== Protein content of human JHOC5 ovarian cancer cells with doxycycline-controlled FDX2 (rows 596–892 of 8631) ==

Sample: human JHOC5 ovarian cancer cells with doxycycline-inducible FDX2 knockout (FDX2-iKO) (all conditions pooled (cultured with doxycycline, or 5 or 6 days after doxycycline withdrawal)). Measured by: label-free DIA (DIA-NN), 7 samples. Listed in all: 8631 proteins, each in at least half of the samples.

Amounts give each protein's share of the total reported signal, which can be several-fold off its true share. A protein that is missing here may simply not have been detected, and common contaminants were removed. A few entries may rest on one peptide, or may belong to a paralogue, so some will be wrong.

596. U1 small nuclear ribonucleoprotein C (SNRPC)	0.026%
597. Proteasome subunit alpha type-4 (PSMA4)	0.026%
598. Barrier-to-autointegration factor (BANF1)	0.026%
599. Vesicular integral-membrane protein VIP36 (LMAN2)	0.026%
600. Eukaryotic translation initiation factor 3 subunit B (EIF3B)	0.026%
601. Actin-related protein 2/3 complex subunit 2 (ARPC2)	0.026%
602. ER membrane protein complex subunit 1 (EMC1)	0.026%
603. Proteasome subunit beta type-5 (PSMB5)	0.026%
604. ADP-ribosylation factor 6 (ARF6)	0.026%
605. Copine-1 (CPNE1)	0.026%
606. Serine/arginine-rich splicing factor 10 (SRSF10)	0.026%
607. RuvB-like 2 (RUVBL2)	0.026%
608. 3-ketoacyl-CoA thiolase, mitochondrial (ACAA2)	0.026%
609. Valine--tRNA ligase (VARS1)	0.026%
610. Surfeit locus protein 4 (SURF4)	0.026%
611. Actin-related protein 2/3 complex subunit 4 (ARPC4)	0.026%
612. Protein ERGIC-53 (LMAN1)	0.026%
613. TBC1 domain family member 20 (TBC1D20)	0.026%
614. Thioredoxin-related transmembrane protein 1 (TMX1)	0.026%
615. 26S proteasome regulatory subunit 4 (PSMC1)	0.026%
616. Receptor-type tyrosine-protein phosphatase epsilon (PTPRE)	0.026%
617. Pyruvate dehydrogenase E1 component subunit alpha, somatic form, mitochondrial (PDHA1)	0.026%
618. Vacuolar protein sorting-associated protein 35 (VPS35)	0.025%
619. Alanine--tRNA ligase, cytoplasmic (AARS1)	0.025%
620. Tumor protein D54 (TPD52L2)	0.025%
621. Eukaryotic translation initiation factor 5B (EIF5B)	0.025%
622. Protein enabled homolog (ENAH)	0.025%
623. Sterol-4-alpha-carboxylate 3-dehydrogenase, decarboxylating (NSDHL)	0.025%
624. Voltage-gated monoatomic cation channel TMEM109 (TMEM109)	0.025%
625. Kynureninase (KYNU)	0.025%
626. Serine/threonine-protein phosphatase 2A catalytic subunit beta isoform (PPP2CB)	0.025%
627. FACT complex subunit SSRP1 (SSRP1)	0.025%
628. Ras-related protein Rap-1A (RAP1A)	0.025%
629. Tubulin alpha-4A chain (TUBA4A)	0.025%
630. Ribose-phosphate pyrophosphokinase 2 (PRPS2)	0.025%
631. tRNA-splicing endonuclease subunit Sen34 (TSEN34)	0.025%
632. Enoyl-CoA hydratase, mitochondrial (ECHS1)	0.025%
633. N-acetylneuraminate-9-phosphate synthase (NANS)	0.025%
634. Ankyrin repeat and LEM domain-containing protein 2 (ANKLE2)	0.025%
635. Eukaryotic translation initiation factor 3 subunit D (EIF3D)	0.025%
636. Torsin-1A-interacting protein 1 (TOR1AIP1)	0.025%
637. Aspartyl aminopeptidase (DNPEP)	0.025%
638. Very long-chain specific acyl-CoA dehydrogenase, mitochondrial (ACADVL)	0.025%
639. Glutaredoxin-3 (GLRX3)	0.025%
640. Peroxisomal multifunctional enzyme type 2 (HSD17B4)	0.025%
641. Histone H1.0 (H1-0)	0.025%
642. Transmembrane emp24 domain-containing protein 5 (TMED5)	0.025%
643. Serine-threonine kinase receptor-associated protein (STRAP)	0.025%
644. NSFL1 cofactor p47 (NSFL1C)	0.025%
645. Large ribosomal subunit protein eL36 (RPL36)	0.025%
646. 116 kDa U5 small nuclear ribonucleoprotein component (EFTUD2)	0.025%
647. Galectin-3-binding protein (LGALS3BP)	0.025%
648. Dynein light chain 1, cytoplasmic (DYNLL1/DYNLL2)	0.025%
649. Cleavage and polyadenylation specificity factor subunit 6 (CPSF6)	0.024%
650. Small ribosomal subunit protein uS10 (RPS20)	0.024%
651. Thioredoxin-like protein 1 (TXNL1)	0.024%
652. Casein kinase II subunit beta (CSNK2B)	0.024%
653. Proliferation marker protein Ki-67 (MKI67)	0.024%
654. Apoptosis-inducing factor 1, mitochondrial (AIFM1)	0.024%
655. ADP-ribosylation factor-like protein 8B (ARL8B)	0.024%
656. Peptidyl-prolyl cis-trans isomerase FKBP3 (FKBP3)	0.024%
657. Aminoacyl tRNA synthase complex-interacting multifunctional protein 2 (AIMP2)	0.024%
658. Lysine--tRNA ligase (KARS1)	0.024%
659. Heme oxygenase 1 (HMOX1)	0.024%
660. Poly(U)-binding-splicing factor PUF60 (PUF60)	0.024%
661. Cytochrome b5 type B (CYB5B)	0.024%
662. Aminopeptidase B (RNPEP)	0.024%
663. Very-long-chain 3-oxoacyl-CoA reductase (HSD17B12)	0.024%
664. Fatty acid CoA ligase Acsl3 (ACSL3)	0.024%
665. Splicing factor 1 (SF1)	0.024%
666. Protein transport protein Sec61 subunit alpha isoform 1 (SEC61A1)	0.024%
667. F-actin-capping protein subunit alpha-2 (CAPZA2)	0.024%
668. Adipocyte plasma membrane-associated protein (APMAP)	0.024%
669. Pseudouridylate synthase 1 homolog (PUS1)	0.024%
670. Sulfate transporter (SLC26A2)	0.024%
671. Bifunctional phosphoribosylaminoimidazole carboxylase/phosphoribosylaminoimidazole succinocarboxamide synthetase (PAICS)	0.024%
672. Hsp90 co-chaperone Cdc37 (CDC37)	0.023%
673. DNA replication licensing factor MCM4 (MCM4)	0.023%
674. Guanine nucleotide-binding protein G(i) subunit alpha-2 (GNAI2)	0.023%
675. RRP12-like protein (RRP12)	0.023%
676. Membrane-associated progesterone receptor component 1 (PGRMC1)	0.023%
677. Splicing factor U2AF 35 kDa subunit (U2AF1)	0.023%
678. ATP-dependent RNA helicase DDX18 (DDX18)	0.023%
679. Programmed cell death protein 5 (PDCD5)	0.023%
680. Cullin-associated NEDD8-dissociated protein 1 (CAND1)	0.023%
681. Protein LTV1 homolog (LTV1)	0.023%
682. GMP synthase [glutamine-hydrolyzing] (GMPS)	0.023%
683. Cofilin-2 (CFL2)	0.023%
684. Coatomer subunit beta' (COPB2)	0.023%
685. Arginine--tRNA ligase, cytoplasmic (RARS1)	0.023%
686. Emerin (EMD)	0.023%
687. Ubiquitin carboxyl-terminal hydrolase 14 (USP14)	0.023%
688. Proteasome activator complex subunit 1 (PSME1)	0.023%
689. Cytochrome b-c1 complex subunit 2, mitochondrial (UQCRC2)	0.023%
690. ATPase family gene 2 protein homolog A (AFG2A)	0.023%
691. Alpha-soluble NSF attachment protein (NAPA)	0.023%
692. Ephrin type-A receptor 2 (EPHA2)	0.023%
693. Chloride intracellular channel protein 4 (CLIC4)	0.023%
694. Methylosome protein WDR77 (WDR77)	0.023%
695. Eukaryotic translation initiation factor 3 subunit E (EIF3E)	0.023%
696. Fatty acid-binding protein 5 (FABP5)	0.023%
697. Vasodilator-stimulated phosphoprotein (VASP)	0.023%
698. Zinc finger protein 512 (ZNF512)	0.023%
699. FAS-associated factor 2 (FAF2)	0.022%
700. 26S proteasome non-ATPase regulatory subunit 11 (PSMD11)	0.022%
701. S-adenosylmethionine synthase isoform type-2 (MAT2A)	0.022%
702. Rac GTPase-activating protein 1 (RACGAP1)	0.022%
703. Tubulin beta-3 chain (TUBB3)	0.022%
704. Dolichyl-diphosphooligosaccharide--protein glycosyltransferase subunit STT3B (STT3B)	0.022%
705. Protein Niban 1 (NIBAN1)	0.022%
706. Splicing factor 3B subunit 3 (SF3B3)	0.022%
707. OCIA domain-containing protein 1 (OCIAD1)	0.022%
708. Methionine--tRNA ligase, cytoplasmic (MARS1)	0.022%
709. Histone-binding protein RBBP7 (RBBP7)	0.022%
710. Vacuolar protein sorting-associated protein 26A (VPS26A)	0.022%
711. Unconventional myosin-Ic (MYO1C)	0.022%
712. D-aminoacyl-tRNA deacylase 1 (DTD1)	0.022%
713. Cleavage and polyadenylation specificity factor subunit 5 (NUDT21)	0.022%
714. Putative heat shock protein HSP 90-beta 4 (HSP90AB4P)	0.022%
715. Proteasome subunit alpha type-2 (PSMA2)	0.022%
716. Proteasome subunit beta type-7 (PSMB7)	0.022%
717. Coatomer subunit beta (COPB1)	0.022%
718. Talin-1 (TLN1)	0.022%
719. MICOS complex subunit MIC19 (CHCHD3)	0.022%
720. Basigin (BSG)	0.022%
721. Tubulin--tyrosine ligase-like protein 12 (TTLL12)	0.022%
722. Major vault protein (MVP)	0.022%
723. DNA damage-binding protein 1 (DDB1)	0.021%
724. Tyrosine-protein phosphatase non-receptor type 1 (PTPN1)	0.021%
725. Lactoylglutathione lyase (GLO1)	0.021%
726. Ras-related protein Rab-35 (RAB35)	0.021%
727. DNA-directed RNA polymerase I subunit RPA43 (POLR1F)	0.021%
728. Signal peptidase complex subunit 3 (SPCS3)	0.021%
729. Eukaryotic translation initiation factor 3 subunit F (EIF3F)	0.021%
730. Transmembrane emp24 domain-containing protein 2 (TMED2)	0.021%
731. Nuclear autoantigenic sperm protein (NASP)	0.021%
732. Myc box-dependent-interacting protein 1 (BIN1)	0.021%
733. 6-phosphogluconate dehydrogenase, decarboxylating (PGD)	0.021%
734. Dolichol-phosphate mannosyltransferase subunit 1 (DPM1)	0.021%
735. Hypoxanthine-guanine phosphoribosyltransferase (HPRT1)	0.021%
736. Neudesin (NENF)	0.021%
737. MKI67 FHA domain-interacting nucleolar phosphoprotein (NIFK)	0.021%
738. Cytosolic non-specific dipeptidase (CNDP2)	0.021%
739. DNA replication licensing factor MCM6 (MCM6)	0.021%
740. Ubiquitin-conjugating enzyme E2 variant 2 (UBE2V2)	0.021%
741. Eukaryotic translation initiation factor 3 subunit K (EIF3K)	0.021%
742. Inorganic pyrophosphatase (PPA1)	0.021%
743. Eukaryotic translation initiation factor 3 subunit I (EIF3I)	0.021%
744. ADP-ribosylation factor 4 (ARF4)	0.021%
745. PDZ and LIM domain protein 7 (PDLIM7)	0.021%
746. U6 snRNA-associated Sm-like protein LSm3 (LSM3)	0.021%
747. Large ribosomal subunit protein uL16 (RPL10)	0.021%
748. Cation-independent mannose-6-phosphate receptor (IGF2R)	0.021%
749. RNA-binding protein FXR1 (FXR1)	0.021%
750. Caveolae-associated protein 1 (CAVIN1)	0.021%
751. Retinoic acid-induced protein 3 (GPRC5A)	0.021%
752. DAZ-associated protein 1 (DAZAP1)	0.021%
753. Ras-related protein Rab-1A (RAB1A)	0.021%
754. Nucleolar protein 56 (NOP56)	0.021%
755. Single-stranded DNA-binding protein, mitochondrial (SSBP1)	0.021%
756. Peptidyl-prolyl cis-trans isomerase FKBP4 (FKBP4)	0.021%
757. Reticulocalbin-1 (RCN1)	0.021%
758. Choline/ethanolaminephosphotransferase 1 (CEPT1)	0.021%
759. Ras-related C3 botulinum toxin substrate 1 (RAC1)	0.02%
760. Adenine phosphoribosyltransferase (APRT)	0.02%
761. Ubiquitin-conjugating enzyme E2 N (UBE2N)	0.02%
762. Alpha-aminoadipic semialdehyde dehydrogenase (ALDH7A1)	0.02%
763. Serine/threonine-protein kinase Nek9 (NEK9)	0.02%
764. DNA replication licensing factor MCM7 (MCM7)	0.02%
765. Synaptopodin (SYNPO)	0.02%
766. Ras-related protein Ral-A (RALA)	0.02%
767. Histone H1.10 (H1-10)	0.02%
768. Quinone oxidoreductase (CRYZ)	0.02%
769. V-type proton ATPase catalytic subunit A (ATP6V1A)	0.02%
770. Coactosin-like protein (COTL1)	0.02%
771. Heterogeneous nuclear ribonucleoprotein H2 (HNRNPH2)	0.02%
772. Splicing factor 3A subunit 2 (SF3A2)	0.02%
773. Hexokinase HKDC1 (HKDC1)	0.02%
774. Brain acid soluble protein 1 (BASP1)	0.02%
775. Ubiquitin recognition factor in ER-associated degradation protein 1 (UFD1)	0.02%
776. RNA transcription, translation and transport factor protein (RTRAF)	0.02%
777. Eukaryotic translation initiation factor 3 subunit C (EIF3C)	0.02%
778. Transcription elongation factor A protein 1 (TCEA1)	0.02%
779. Coatomer subunit zeta-1 (COPZ1)	0.02%
780. Aspartate aminotransferase, cytoplasmic (GOT1)	0.02%
781. ESF1 homolog (ESF1)	0.02%
782. Eukaryotic translation initiation factor 3 subunit A (EIF3A)	0.02%
783. Serine--tRNA ligase, cytoplasmic (SARS1)	0.02%
784. DNA replication licensing factor MCM2 (MCM2)	0.02%
785. Splicing factor 3B subunit 6 (SF3B6)	0.02%
786. G-rich sequence factor 1 (GRSF1)	0.02%
787. Endoplasmic reticulum resident protein 44 (ERP44)	0.02%
788. Cytosolic acyl coenzyme A thioester hydrolase (ACOT7)	0.02%
789. Trifunctional purine biosynthetic protein adenosine-3 (GART)	0.02%
790. Polypeptide N-acetylgalactosaminyltransferase 2 (GALNT2)	0.02%
791. U2 snRNP-associated SURP motif-containing protein (U2SURP)	0.019%
792. Junction plakoglobin (JUP)	0.019%
793. 26S proteasome non-ATPase regulatory subunit 4 (PSMD4)	0.019%
794. Diablo IAP-binding mitochondrial protein (DIABLO)	0.019%
795. Coatomer subunit epsilon (COPE)	0.019%
796. Anion exchange protein 2 (SLC4A2)	0.019%
797. Annexin A7 (ANXA7)	0.019%
798. Transmembrane protein 33 (TMEM33)	0.019%
799. Alkyldihydroxyacetonephosphate synthase, peroxisomal (AGPS)	0.019%
800. Programmed cell death protein 10 (PDCD10)	0.019%
801. Puromycin-sensitive aminopeptidase (NPEPPS)	0.019%
802. Coatomer subunit gamma-1 (COPG1)	0.019%
803. Ornithine aminotransferase, mitochondrial (OAT)	0.019%
804. Very long chain fatty acid elongase 5 (ELOVL5)	0.019%
805. Isoleucine--tRNA ligase, mitochondrial (IARS2)	0.019%
806. NEDD8-conjugating enzyme Ubc12 (UBE2M)	0.019%
807. Sorcin (SRI)	0.019%
808. Tapasin (TAPBP)	0.019%
809. Scaffold attachment factor B2 (SAFB2)	0.019%
810. Ubiquitin-conjugating enzyme E2 L3 (UBE2L3)	0.019%
811. Transmembrane protein 43 (TMEM43)	0.019%
812. Cytoplasmic dynein 1 heavy chain 1 (DYNC1H1)	0.019%
813. Aconitate hydratase, mitochondrial (ACO2)	0.019%
814. Small nuclear ribonucleoprotein F (SNRPF)	0.019%
815. Adenylate kinase 4, mitochondrial (AK4)	0.019%
816. Growth hormone-inducible transmembrane protein (GHITM)	0.019%
817. Ribosome-binding protein 1 (RRBP1)	0.019%
818. Mitochondrial import receptor subunit TOM34 (TOMM34)	0.019%
819. Clathrin light chain A (CLTA)	0.019%
820. Dihydropyrimidinase-related protein 2 (DPYSL2)	0.019%
821. Tight junction protein 1 (TJP1)	0.019%
822. Pirin (PIR)	0.019%
823. Ribosome biogenesis protein BRX1 homolog (BRIX1)	0.019%
824. Delta(3,5)-Delta(2,4)-dienoyl-CoA isomerase, mitochondrial (ECH1)	0.019%
825. Acidic leucine-rich nuclear phosphoprotein 32 family member E (ANP32E)	0.019%
826. Cysteine and glycine-rich protein 1 (CSRP1)	0.019%
827. Xyloside xylosyltransferase 1 (XXYLT1)	0.019%
828. ATPase family AAA domain-containing protein 3A (ATAD3A)	0.019%
829. Heterochromatin protein 1-binding protein 3 (HP1BP3)	0.019%
830. Cytochrome c oxidase assembly factor 3 homolog, mitochondrial (COA3)	0.019%
831. Proteasome subunit beta type-1 (PSMB1)	0.018%
832. Importin-5 (IPO5)	0.018%
833. NPC intracellular cholesterol transporter 1 (NPC1)	0.018%
834. Acyl-coenzyme A thioesterase 13 (ACOT13)	0.018%
835. Purine nucleoside phosphorylase (PNP)	0.018%
836. Guanine nucleotide-binding protein G(I)/G(S)/G(T) subunit beta-2 (GNB2)	0.018%
837. Myb-binding protein 1A (MYBBP1A)	0.018%
838. DNA replication licensing factor MCM3 (MCM3)	0.018%
839. Receptor expression-enhancing protein 5 (REEP5)	0.018%
840. Regulator of chromosome condensation (RCC1)	0.018%
841. UDP-glucose:glycoprotein glucosyltransferase 1 (UGGT1)	0.018%
842. Proteasome activator complex subunit 2 (PSME2)	0.018%
843. Pinin (PNN)	0.018%
844. Apoptosis inhibitor 5 (API5)	0.018%
845. DDRGK domain-containing protein 1 (DDRGK1)	0.018%
846. 26S proteasome non-ATPase regulatory subunit 7 (PSMD7)	0.018%
847. H/ACA ribonucleoprotein complex subunit DKC1 (DKC1)	0.018%
848. V-type proton ATPase subunit d 1 (ATP6V0D1)	0.018%
849. Transcriptional repressor p66-beta (GATAD2B)	0.018%
850. Rho GTPase-activating protein 11A (ARHGAP11A)	0.018%
851. Proton-coupled zinc antiporter SLC30A1 (SLC30A1)	0.018%
852. CD166 antigen (ALCAM)	0.018%
853. 26S proteasome regulatory subunit 6A (PSMC3)	0.018%
854. Intercellular adhesion molecule 1 (ICAM1)	0.018%
855. Probable rRNA-processing protein EBP2 (EBNA1BP2)	0.018%
856. Condensin complex subunit 1 (NCAPD2)	0.018%
857. Eukaryotic peptide chain release factor subunit 1 (ETF1)	0.018%
858. Eukaryotic translation initiation factor 3 subunit G (EIF3G)	0.018%
859. Saccharopine dehydrogenase-like oxidoreductase (SCCPDH)	0.018%
860. Scaffold attachment factor B1 (SAFB)	0.018%
861. Calcium uniporter protein, mitochondrial (MCU)	0.018%
862. Four and a half LIM domains protein 1 (FHL1)	0.018%
863. Formin-like protein 2 (FMNL2)	0.017%
864. Protein S100-A16 (S100A16)	0.017%
865. MORN repeat-containing protein 4 (MORN4)	0.017%
866. La-related protein 1 (LARP1)	0.017%
867. Kinectin (KTN1)	0.017%
868. Double-stranded RNA-specific adenosine deaminase (ADAR)	0.017%
869. Aminoacyl tRNA synthase complex-interacting multifunctional protein 1 (AIMP1)	0.017%
870. Protein FAM98A (FAM98A)	0.017%
871. Eukaryotic translation initiation factor 3 subunit L (EIF3L)	0.017%
872. Malignant T-cell-amplified sequence 1 (MCTS1)	0.017%
873. 26S proteasome non-ATPase regulatory subunit 3 (PSMD3)	0.017%
874. CTP synthase 1 (CTPS1)	0.017%
875. Cytochrome c oxidase subunit 5A, mitochondrial (COX5A)	0.017%
876. Leucine--tRNA ligase, cytoplasmic (LARS1)	0.017%
877. Tricarboxylate transport protein, mitochondrial (SLC25A1)	0.017%
878. Tubulin-specific chaperone A (TBCA)	0.017%
879. Copine-3 (CPNE3)	0.017%
880. Casein kinase II subunit alpha (CSNK2A1)	0.017%
881. Segment polarity protein dishevelled homolog DVL-2 (DVL2)	0.017%
882. ATP-dependent DNA helicase Q1 (RECQL)	0.017%
883. Transcription factor A, mitochondrial (TFAM)	0.017%
884. Calponin-3 (CNN3)	0.017%
885. Heat shock protein beta-1 (HSPB1)	0.017%
886. DnaJ homolog subfamily C member 9 (DNAJC9)	0.017%
887. Ribosomal RNA processing protein 1 homolog B (RRP1B)	0.017%
888. Isocitrate dehydrogenase [NADP] cytoplasmic (IDH1)	0.017%
889. Ceramide transfer protein (CERT1)	0.017%
890. Protein LSM12 (LSM12)	0.017%
891. DnaJ homolog subfamily B member 11 (DNAJB11)	0.017%
892. Ras-related C3 botulinum toxin substrate 2 (RAC2)	0.017%